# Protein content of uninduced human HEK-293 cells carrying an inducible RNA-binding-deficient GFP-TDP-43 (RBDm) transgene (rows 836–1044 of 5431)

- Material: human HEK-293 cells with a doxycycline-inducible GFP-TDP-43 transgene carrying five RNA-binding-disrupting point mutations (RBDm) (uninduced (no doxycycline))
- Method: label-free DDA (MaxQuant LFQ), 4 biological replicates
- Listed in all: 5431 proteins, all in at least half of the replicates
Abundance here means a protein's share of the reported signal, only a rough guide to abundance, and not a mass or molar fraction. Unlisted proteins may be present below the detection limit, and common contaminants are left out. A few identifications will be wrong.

- LMAN1 [190 ppm]
- NUP153 [190 ppm]
- TPD52L2 [190 ppm]
- STK26 [190 ppm]
- ACTR2 [190 ppm]
- NSFL1C [190 ppm]
- PRMT1 [190 ppm]
- USO1 [190 ppm]
- IQGAP2 [190 ppm]
- DBNL [190 ppm]
- S100A11 [190 ppm]
- PFDN1 [190 ppm]
- FHL1 [190 ppm]
- PSMB2 [190 ppm]
- NUP214 [190 ppm]
- EIF6 [190 ppm]
- ACOT7 [190 ppm]
- EXOSC10 [190 ppm]
- XPO5 [190 ppm]
- OGT [190 ppm]
- LIMA1 [190 ppm]
- COPG1 [190 ppm]
- CLUH [190 ppm]
- YTHDF2 [190 ppm]
- DPYSL2 [190 ppm]
- TECR [190 ppm]
- JPT2 [190 ppm]
- HDGFL2 [190 ppm]
- BRIX1 [180 ppm]
- ATP6V1B2 [180 ppm]
- RBM3 [180 ppm]
- PDHA1 [180 ppm]
- IDI1 [180 ppm]
- SYAP1 [180 ppm]
- POLR2A [180 ppm]
- MRE11 [180 ppm]
- RAP1B/RAP1BL [180 ppm]
- ENSA [180 ppm]
- EIF3F [180 ppm]
- VAT1 [180 ppm]
- ELAC2 [180 ppm]
- DDX42 [180 ppm]
- MAPK1 [180 ppm]
- NHERF1 [180 ppm]
- UBE2D3 [180 ppm]
- ZNF326 [180 ppm]
- ABCF2 [180 ppm]
- SEPHS1 [180 ppm]
- EIF3M [180 ppm]
- GDI1 [180 ppm]
- PCM1 [180 ppm]
- TOMM34 [180 ppm]
- APRT [180 ppm]
- ATP2B1 [180 ppm]
- CIAPIN1 [180 ppm]
- CIRBP [180 ppm]
- SNRPC [180 ppm]
- PSMD12 [180 ppm]
- FAU [180 ppm]
- NOMO1 [180 ppm]
- NUP133 [180 ppm]
- NUCB2 [170 ppm]
- RBM28 [170 ppm]
- PSMA3 [170 ppm]
- RALY [170 ppm]
- TIAL1 [170 ppm]
- NCAPH [170 ppm]
- SEPTIN7 [170 ppm]
- SMARCC1 [170 ppm]
- SRM [170 ppm]
- CD2AP [170 ppm]
- PRPSAP2 [170 ppm]
- NAA50 [170 ppm]
- TXNDC17 [170 ppm]
- PPAT [170 ppm]
- METAP2 [170 ppm]
- PRDX5 [170 ppm]
- OPA1 [170 ppm]
- RPS24 [170 ppm]
- TOMM22 [170 ppm]
- TCEA1 [170 ppm]
- EPB41 [170 ppm]
- DCTPP1 [170 ppm]
- PACSIN2 [170 ppm]
- ECPAS [170 ppm]
- CTSD [170 ppm]
- NAP1L4 [170 ppm]
- IDH1 [170 ppm]
- DYNLRB1 [170 ppm]
- PSMA4 [170 ppm]
- DNM2 [170 ppm]
- RPL30 [170 ppm]
- NPLOC4 [170 ppm]
- BZW1 [170 ppm]
- PPP1R9A [170 ppm]
- UHRF1 [170 ppm]
- CLTA [170 ppm]
- ERLIN2 [170 ppm]
- PSMA2 [170 ppm]
- CLIC4 [160 ppm]
- HP1BP3 [160 ppm]
- DTYMK [160 ppm]
- MRTO4 [160 ppm]
- LRPAP1 [160 ppm]
- SNX6 [160 ppm]
- ACAD9 [160 ppm]
- MCMBP [160 ppm]
- CUL4B [160 ppm]
- DHFR [160 ppm]
- MYCBP [160 ppm]
- TIMM44 [160 ppm]
- G6PD [160 ppm]
- BYSL [160 ppm]
- UBE2T [160 ppm]
- UTP14A [160 ppm]
- BLMH [160 ppm]
- NKRF [160 ppm]
- DBI [160 ppm]
- TRMT10C [160 ppm]
- RRP1 [160 ppm]
- PABPN1 [160 ppm]
- RAD23B [160 ppm]
- CPSF6 [160 ppm]
- RNPEP [160 ppm]
- NOC3L [160 ppm]
- DSG2 [160 ppm]
- OXCT1 [160 ppm]
- RPA1 [160 ppm]
- BOP1 [160 ppm]
- CSK [160 ppm]
- DNTTIP2 [160 ppm]
- CYB5B [160 ppm]
- SKIC8 [160 ppm]
- OTUB1 [160 ppm]
- AFG3L2 [160 ppm]
- NDUFA4 [160 ppm]
- ISOC1 [160 ppm]
- RPAP3 [160 ppm]
- DNAJC9 [160 ppm]
- FLOT2 [150 ppm]
- POLR2B [150 ppm]
- MTHFD1L [150 ppm]
- USP9X [150 ppm]
- GSPT1 [150 ppm]
- H1-10 [150 ppm]
- PITPNB [150 ppm]
- GNG12 [150 ppm]
- GEMIN5 [150 ppm]
- NENF [150 ppm]
- COPS2 [150 ppm]
- SEC23IP [150 ppm]
- SLC25A1 [150 ppm]
- RBM25 [150 ppm]
- CSTF2T [150 ppm]
- USP7 [150 ppm]
- RAB10 [150 ppm]
- NDRG1 [150 ppm]
- EIF4E [150 ppm]
- NPM3 [150 ppm]
- CNP [150 ppm]
- PMPCA [150 ppm]
- CHMP4B [150 ppm]
- NNT [150 ppm]
- SOD2 [150 ppm]
- EIF2A [150 ppm]
- PAFAH1B2 [150 ppm]
- PIN1 [150 ppm]
- B2M [150 ppm]
- PGAM5 [150 ppm]
- TRA2B [150 ppm]
- PDCD11 [150 ppm]
- RPL32 [150 ppm]
- EPS15L1 [150 ppm]
- CMPK1 [150 ppm]
- PDLIM5 [150 ppm]
- DENR [150 ppm]
- KPNA3 [150 ppm]
- PRPF3 [150 ppm]
- WDR47 [150 ppm, seen in 2 of 4]
- SAP18 [150 ppm]
- PDK3 [150 ppm]
- CISD2 [150 ppm]
- LRRC40 [150 ppm]
- LUC7L3 [150 ppm]
- DYNC1I2 [150 ppm]
- ALDH9A1 [150 ppm]
- CDV3 [150 ppm]
- UNC45A [150 ppm]
- PES1 [150 ppm]
- CAPZA2 [150 ppm]
- PRPF4 [150 ppm]
- RPS26 [150 ppm]
- NUP50 [150 ppm]
- CARHSP1 [150 ppm]
- AK1 [140 ppm]
- SPART [140 ppm]
- P4HA1 [140 ppm]
- DNAJB11 [140 ppm]
- CRKL [140 ppm]
- MTA1 [140 ppm]
- MYG1 [140 ppm]
- ATXN10 [140 ppm]
- KRR1 [140 ppm]
- SMCHD1 [140 ppm]
- SLC16A1 [140 ppm]
- SLIRP [140 ppm]
- SRI [140 ppm]
- ADH5 [140 ppm]
- EBNA1BP2 [140 ppm]